# LOC100151335, PI-PLC X domain-containing protein 1 isoform X1 in Danio rerio

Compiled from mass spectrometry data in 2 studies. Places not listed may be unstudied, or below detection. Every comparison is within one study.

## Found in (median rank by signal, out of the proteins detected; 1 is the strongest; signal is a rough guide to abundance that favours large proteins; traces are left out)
PAC2 cells | rank 180 of 6400 (1 study)
eye | rank 720 of 2700 (1 study)

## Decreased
zebrafish PAC2 embryonic cell line cultured cells; day 28 (late stationary phase) vs day 4 (early exponential phase): 1.5x (n=3)